## Drosophila melanogaster bark – Protein bark beetle [M9NDE3]

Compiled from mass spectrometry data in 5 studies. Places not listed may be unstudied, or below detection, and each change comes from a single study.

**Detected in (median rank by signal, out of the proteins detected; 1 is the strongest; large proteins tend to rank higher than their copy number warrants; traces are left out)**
- head; rank 1700 of 5300 (3 studies, 460 to 2300)
- prepupa; rank 1900 of 6900 (1 study)
- larva; rank 2000 of 5000 (1 study)

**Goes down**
- P. entomophila infection (16 h) vs uninfected — dissected guts of adult female Drosophila melanogaster — 1.7-fold (n=5)